Cricetulus griseus I79_019082 – Splicing factor 1 [G3I6H3]

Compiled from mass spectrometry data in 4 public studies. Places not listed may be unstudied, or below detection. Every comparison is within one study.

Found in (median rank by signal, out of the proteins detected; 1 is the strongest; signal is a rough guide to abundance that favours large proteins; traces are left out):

CHO-K1 cells [#790 of 4400 (3 studies, 650 to 900)]
CHO-K1GS cells [#1300 of 4700 (1 study)]

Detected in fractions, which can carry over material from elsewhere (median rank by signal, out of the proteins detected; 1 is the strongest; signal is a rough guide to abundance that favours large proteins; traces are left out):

CHO cells, subcellular fractions pooled [#870 of 4600 (1 study)]